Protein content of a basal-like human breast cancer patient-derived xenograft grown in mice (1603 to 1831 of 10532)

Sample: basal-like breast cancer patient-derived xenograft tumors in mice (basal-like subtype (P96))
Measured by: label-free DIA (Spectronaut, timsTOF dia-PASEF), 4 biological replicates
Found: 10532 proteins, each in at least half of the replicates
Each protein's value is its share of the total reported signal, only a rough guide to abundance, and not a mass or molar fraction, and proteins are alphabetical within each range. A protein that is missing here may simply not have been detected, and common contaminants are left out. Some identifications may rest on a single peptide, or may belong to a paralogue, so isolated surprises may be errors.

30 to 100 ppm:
ATP-binding cassette sub-family D member 1 (ABCD1) from Homo sapiens; Acetyl-coenzyme A synthetase, cytoplasmic (ACSS2) from Homo sapiens; Arf-GAP domain and FG repeat-containing protein 1 (Agfg1) from Mus musculus; Anterior gradient protein 2 homolog (AGR2) from Homo sapiens; Aldo-keto reductase family 1 member B1 (Akr1b1) from Mus musculus; Aldo-keto reductase family 1 member C2 (AKR1C2) from Homo sapiens; Delta-1-pyrroline-5-carboxylate synthase (Aldh18a1) from Mus musculus; Ankyrin repeat domain-containing protein 17 (ANKRD17) from Homo sapiens; AP-1 complex subunit mu-2 (AP1M2) from Homo sapiens; AP-3 complex subunit beta-1 (AP3B1) from Homo sapiens.
ADP-ribosylation factor GTPase-activating protein 1 (ARFGAP1) from Homo sapiens; Rho guanine nucleotide exchange factor 6 (ARHGEF6) from Homo sapiens; Armadillo repeat-containing X-linked protein 3 (ARMCX3) from Homo sapiens; Arylsulfatase A (ARSA) from Homo sapiens; Acid ceramidase (ASAH1) from Homo sapiens; Copper transport protein ATOX1 (ATOX1) from Homo sapiens; ATP synthase F(0) complex subunit k, mitochondrial (ATP5MK) from Homo sapiens; ATP synthase peripheral stalk subunit b, mitochondrial (ATP5PB) from Homo sapiens; Ataxin-7-like protein 3 (ATXN7L3) from Homo sapiens; Beta-2-microglobulin (B2m) from Mus musculus.
Apoptosis regulator BAX (BAX) from Homo sapiens; Tyrosine-protein kinase BAZ1B (BAZ1B) from Homo sapiens; BRCA2 and CDKN1A-interacting protein (BCCIP) from Homo sapiens; BolA-like protein 1 (BOLA1) from Homo sapiens; Cullin-associated NEDD8-dissociated protein 1 (Cand1) from Mus musculus; Adenylyl cyclase-associated protein 1 (Cap1) from Mus musculus; F-actin-capping protein subunit alpha-1 (Capza1) from Mus musculus; Caspase-6 (CASP6) from Homo sapiens; Carbonyl reductase [NADPH] 2 (Cbr2) from Mus musculus; Cell division cycle and apoptosis regulator protein 1 (CCAR1) from Homo sapiens.
PAT complex subunit CCDC47 (CCDC47) from Homo sapiens; Copper chaperone for superoxide dismutase (CCS) from Homo sapiens; Cyclin-dependent kinase 2 (CDK2) from Homo sapiens; Complement factor H (Cfh) from Mus musculus; Cytosolic non-specific dipeptidase (Cndp2) from Mus musculus; Calponin-3 (CNN3) from Homo sapiens; Bifunctional coenzyme A synthase (COASY) from Homo sapiens; Collagen alpha-2(I) chain (Col1a2) from Mus musculus; Collagen alpha-2(VI) chain (Col6a2) from Mus musculus; Atypical kinase COQ8A, mitochondrial (COQ8A) from Homo sapiens.
Carboxypeptidase D (CPD) from Homo sapiens; Cleavage and polyadenylation specificity factor subunit 1 (CPSF1) from Homo sapiens; Cysteine-rich protein 1 (CRIP1) from Homo sapiens; Crooked neck-like protein 1 (CRNKL1) from Homo sapiens; Cysteine and glycine-rich protein 2 (CSRP2) from Homo sapiens; C-terminal-binding protein 2 (CTBP2) from Homo sapiens; Catenin beta-1 (CTNNB1) from Homo sapiens; Cathepsin B (Ctsb) from Mus musculus; Dipeptidyl peptidase 1 (CTSC) from Homo sapiens; Cullin-3 (CUL3) from Homo sapiens.
Homeobox protein cut-like 1 (CUX1) from Homo sapiens; Cytochrome b5 (CYB5A) from Homo sapiens; ATP-dependent RNA helicase DDX39A (Ddx39a) from Mus musculus; ATP-dependent RNA helicase DDX42 (DDX42) from Homo sapiens; Dehydrogenase/reductase SDR family member 7B (DHRS7B) from Homo sapiens; Disks large homolog 1 (Dlg1) from Mus musculus; DnaJ homolog subfamily C member 9 (DNAJC9) from Homo sapiens; Aspartyl aminopeptidase (DNPEP) from Homo sapiens; 5-hydroxymethyl-dUMP N-hydrolase (DNPH1) from Homo sapiens; Dedicator of cytokinesis protein 7 (DOCK7) from Homo sapiens.
Desmoplakin (Dsp) from Mus musculus; Dymeclin (DYM) from Homo sapiens; Probable rRNA-processing protein EBP2 (EBNA1BP2) from Homo sapiens; EF-hand domain-containing protein D2 (EFHD2) from Homo sapiens; Eukaryotic translation initiation factor 3 subunit K (EIF3K) from Homo sapiens; ER membrane protein complex subunit 2 (EMC2) from Homo sapiens; Echinoderm microtubule-associated protein-like 4 (Eml4) from Mus musculus; Band 4.1-like protein 1 (Epb41l1) from Mus musculus; Epithelial cell adhesion molecule (EPCAM) from Homo sapiens; Exosome complex component RRP40 (EXOSC3) from Homo sapiens.
Fatty acid-binding protein, heart (FABP3) from Homo sapiens; Fructose-1,6-bisphosphatase 1 (FBP1) from Homo sapiens; FH1/FH2 domain-containing protein 1 (FHOD1) from Homo sapiens; Pre-mRNA 3'-end-processing factor FIP1 (FIP1L1) from Homo sapiens; Peptidyl-prolyl cis-trans isomerase FKBP1A (FKBP1A) from Homo sapiens; Protein flightless-1 homolog (FLII) from Homo sapiens; Filamin-B (Flnb) from Mus musculus; Protein farnesyltransferase/geranylgeranyltransferase type-1 subunit alpha (FNTA) from Homo sapiens; Far upstream element-binding protein 3 (FUBP3) from Homo sapiens; RNA-binding protein FXR1 (FXR1) from Homo sapiens.
Transcriptional repressor p66-beta (GATAD2B) from Homo sapiens; Guanylate-binding protein 1 (GBP1) from Homo sapiens; Guanine deaminase (Gda) from Mus musculus; Mannose-1-phosphate guanylyltransferase regulatory subunit alpha (GMPPA) from Homo sapiens; Mannose-1-phosphate guanylyltransferase catalytic subunit beta (GMPPB) from Homo sapiens; N-acetylglucosamine-6-sulfatase (GNS) from Homo sapiens; COP9 signalosome complex subunit 1 (GPS1) from Homo sapiens; GrpE protein homolog 1, mitochondrial (GRPEL1) from Homo sapiens; Genetic suppressor element 1 (GSE1) from Homo sapiens; Glutathione S-transferase omega-1 (Gsto1) from Mus musculus.
Glutathione S-transferase P 1 (Gstp1) from Mus musculus; Heme-binding protein 1 (HEBP1) from Homo sapiens; Heterochromatin protein 1-binding protein 3 (Hp1bp3) from Mus musculus; Hippocalcin-like protein 1 (HPCAL1) from Homo sapiens; Inosine-5'-monophosphate dehydrogenase 1 (IMPDH1) from Homo sapiens; Lysine-specific histone demethylase 1A (KDM1A) from Homo sapiens; KH domain-containing, RNA-binding, signal transduction-associated protein 3 (KHDRBS3) from Homo sapiens; Kinesin light chain 2 (KLC2) from Homo sapiens; Ragulator complex protein LAMTOR3 (Lamtor3) from Mus musculus; Glutathione S-transferase LANCL1 (LANCL1) from Homo sapiens.
La-related protein 7 (LARP7) from Homo sapiens; L-lactate dehydrogenase A-like 6B (LDHAL6B) from Homo sapiens; Vesicular integral-membrane protein VIP36 (LMAN2) from Homo sapiens; Lysosomal alpha-mannosidase (MAN2B1) from Homo sapiens; Mesencephalic astrocyte-derived neurotrophic factor (MANF) from Homo sapiens; Dual specificity mitogen-activated protein kinase kinase 2 (Map2k2) from Mus musculus; Mitogen-activated protein kinase 3 (Mapk3) from Mus musculus; Methylcrotonoyl-CoA carboxylase subunit alpha, mitochondrial (MCCC1) from Homo sapiens; Midasin (MDN1) from Homo sapiens; Methionine aminopeptidase 2 (METAP2) from Homo sapiens.
N(6)-adenosine-methyltransferase catalytic subunit METTL3 (METTL3) from Homo sapiens; Molybdopterin synthase catalytic subunit (MOCS2) from Homo sapiens; Myelin protein zero-like protein 1 (MPZL1) from Homo sapiens; Large ribosomal subunit protein bL19m (MRPL19) from Homo sapiens; Large ribosomal subunit protein uL24m (MRPL24) from Homo sapiens; Large ribosomal subunit protein uL29m (MRPL47) from Homo sapiens; Small ribosomal subunit protein uS15m (MRPS15) from Homo sapiens; mRNA turnover protein 4 homolog (MRTO4) from Homo sapiens; Metaxin-1 (MTX1) from Homo sapiens; c-Myc-binding protein (MYCBP) from Homo sapiens.
Myosin-1 (Myh1) from Mus musculus; Neurocan core protein (NCAN) from Homo sapiens; NADH dehydrogenase [ubiquinone] 1 alpha subcomplex assembly factor 2 (NDUFAF2) from Homo sapiens; NADH dehydrogenase [ubiquinone] 1 beta subcomplex subunit 3 (NDUFB3) from Homo sapiens; NADH dehydrogenase [ubiquinone] iron-sulfur protein 5 (NDUFS5) from Homo sapiens; Nidogen-2 (Nid2) from Mus musculus; Cytosolic Fe-S cluster assembly factor NUBP2 (NUBP2) from Homo sapiens; NudC domain-containing protein 1 (NUDCD1) from Homo sapiens; ADP-ribose pyrophosphatase, mitochondrial (NUDT9) from Homo sapiens; Nuclear pore complex protein Nup107 (NUP107) from Homo sapiens.
Nuclear pore complex protein Nup133 (NUP133) from Homo sapiens; Nuclear pore complex protein Nup205 (NUP205) from Homo sapiens; Nuclear pore complex protein Nup214 (NUP214) from Homo sapiens; Nuclear valosin-containing protein-like (NVL) from Homo sapiens; Opioid growth factor receptor (OGFR) from Homo sapiens; tRNA N6-adenosine threonylcarbamoyltransferase (OSGEP) from Homo sapiens; Serine/threonine-protein kinase OSR1 (OXSR1) from Homo sapiens; Protein RRP5 homolog (PDCD11) from Homo sapiens; 2',5'-phosphodiesterase 12 (PDE12) from Homo sapiens; Pyruvate dehydrogenase protein X component, mitochondrial (PDHX) from Homo sapiens.
[Pyruvate dehydrogenase (acetyl-transferring)] kinase isozyme 3, mitochondrial (PDK3) from Homo sapiens; Xaa-Pro dipeptidase (PEPD) from Homo sapiens; Peptidyl-prolyl cis-trans isomerase NIMA-interacting 1 (Pin1) from Mus musculus; Mismatch repair endonuclease PMS2 (PMS2) from Homo sapiens; GDP-fucose protein O-fucosyltransferase 1 (POFUT1) from Homo sapiens; DNA-directed RNA polymerase II subunit RPB3 (POLR2C) from Homo sapiens; DNA-directed RNA polymerases I, II, and III subunit RPABC1 (POLR2E) from Homo sapiens; Peptidyl-prolyl cis-trans isomerase D (PPID) from Homo sapiens; Serine/threonine-protein phosphatase PP1-alpha catalytic subunit (Ppp1ca) from Mus musculus; Protein phosphatase 1 regulatory subunit 7 (PPP1R7) from Homo sapiens.
Serine/threonine-protein phosphatase 2B catalytic subunit beta isoform (PPP3CB) from Homo sapiens; Peroxiredoxin-6 (Prdx6) from Mus musculus; cAMP-dependent protein kinase catalytic subunit alpha (PRKACA) from Homo sapiens; Serine/threonine-protein kinase PRP4 homolog (PRP4K) from Homo sapiens; U4/U6 small nuclear ribonucleoprotein Prp31 (PRPF31) from Homo sapiens; U4/U6 small nuclear ribonucleoprotein Prp4 (PRPF4) from Homo sapiens; Pre-mRNA-processing factor 6 (PRPF6) from Homo sapiens; Prosaposin (PSAP) from Homo sapiens; Proteasome inhibitor PI31 subunit (PSMF1) from Homo sapiens; Prostaglandin reductase 2 (Ptgr2) from Mus musculus.
Parathymosin (PTMS) from Homo sapiens; Pyrroline-5-carboxylate reductase 3 (PYCR3) from Homo sapiens; Uncharacterized protein C1orf198 homolog (Q8C3W1) from Mus musculus; Sulfhydryl oxidase 1 (QSOX1) from Homo sapiens; Ras-related protein Rab-9A (RAB9A) from Homo sapiens; Double-strand-break repair protein rad21 homolog (RAD21) from Homo sapiens; DNA repair protein RAD50 (RAD50) from Homo sapiens; CapZ-interacting protein (Rcsd1) from Mus musculus; Retinol dehydrogenase 11 (RDH11) from Homo sapiens; Transcription factor p65 (RELA) from Homo sapiens.
2-iminobutanoate/2-iminopropanoate deaminase (RIDA) from Homo sapiens; mRNA cap guanine-N(7) methyltransferase (RNMT) from Homo sapiens; Roundabout homolog 1 (ROBO1) from Homo sapiens; Large ribosomal subunit protein uL13 (Rpl13a) from Mus musculus; Regulation of nuclear pre-mRNA domain-containing protein 2 (RPRD2) from Homo sapiens; RNA 3'-terminal phosphate cyclase (RTCA) from Homo sapiens; Protein S100-A8 (S100A8) from Homo sapiens; Scaffold attachment factor B2 (SAFB2) from Homo sapiens; Deoxynucleoside triphosphate triphosphohydrolase SAMHD1 (SAMHD1) from Homo sapiens; SCY1-like protein 2 (SCYL2) from Homo sapiens.
Protein transport protein Sec24A (Sec24a) from Mus musculus; Alpha-2-antiplasmin (Serpinf2) from Mus musculus; Histone-lysine N-methyltransferase SETD7 (SETD7) from Homo sapiens; Splicing factor 3A subunit 2 (SF3A2) from Homo sapiens; Small glutamine-rich tetratricopeptide repeat-containing protein alpha (SGTA) from Homo sapiens; Endophilin-A2 (Sh3gl1) from Mus musculus; SH3 and PX domain-containing protein 2B (SH3PXD2B) from Homo sapiens; U5 small nuclear ribonucleoprotein 40 kDa protein (SNRNP40) from Homo sapiens; Sorting nexin-12 (SNX12) from Homo sapiens; Sorting nexin-2 (Snx2) from Mus musculus.
Sorbin and SH3 domain-containing protein 2 (SORBS2) from Homo sapiens; SRSF protein kinase 2 (SRPK2) from Homo sapiens; Stathmin (Stmn1) from Mus musculus; Succinate--CoA ligase [ADP/GDP-forming] subunit alpha, mitochondrial (Suclg1) from Mus musculus; Threonine--tRNA ligase, mitochondrial (TARS2) from Homo sapiens; Tax1-binding protein 3 (TAX1BP3) from Homo sapiens; TBC1 domain family member 4 (TBC1D4) from Homo sapiens; Tubulin-specific chaperone C (TBCC) from Homo sapiens; FAST kinase domain-containing protein 4 (TBRG4) from Homo sapiens; Transcription factor A, mitochondrial (TFAM) from Homo sapiens.
Protein TFG (TFG) from Homo sapiens; Thrombospondin-3 (THBS3) from Homo sapiens; THO complex subunit 6 (THOC6) from Homo sapiens; Transmembrane protein 43 (TMEM43) from Homo sapiens; Mechanosensitive cation channel TMEM63A (TMEM63A) from Homo sapiens; Troponin I, fast skeletal muscle (Tnni2) from Mus musculus; Troponin T, fast skeletal muscle (Tnnt3) from Mus musculus; Transportin-3 (TNPO3) from Homo sapiens; Mitochondrial import receptor subunit TOM40 homolog (TOMM40) from Homo sapiens; TP53-binding protein 1 (TP53BP1) from Homo sapiens.
E3 ubiquitin-protein ligase TRIM65 (TRIM65) from Homo sapiens; Pachytene checkpoint protein 2 homolog (TRIP13) from Homo sapiens; Thyroid receptor-interacting protein 6 (TRIP6) from Homo sapiens; Telomerase RNA component interacting RNase (TRIR) from Homo sapiens; Zinc finger transcription factor Trps1 (Trps1) from Mus musculus; Tubulin beta-6 chain (Tubb6) from Mus musculus; Twinfilin-1 (TWF1) from Homo sapiens; Ubiquitin-like modifier-activating enzyme 1 (Uba1) from Mus musculus; E3 ubiquitin-protein ligase UBR4 (UBR4) from Homo sapiens; UBX domain-containing protein 4 (UBXN4) from Homo sapiens.
E3 UFM1-protein ligase 1 (UFL1) from Homo sapiens; U3 small nucleolar RNA-associated protein 4 homolog (UTP4) from Homo sapiens; Vesicle-associated membrane protein 8 (VAMP8) from Homo sapiens; WD repeat-containing protein 36 (WDR36) from Homo sapiens; Exportin-7 (XPO7) from Homo sapiens; Y-box-binding protein 3 (YBX3) from Homo sapiens; YTH domain-containing family protein 2 (YTHDF2) from Homo sapiens; YTH domain-containing family protein 3 (YTHDF3) from Homo sapiens; Zinc finger RNA-binding protein (ZFR) from Homo sapiens.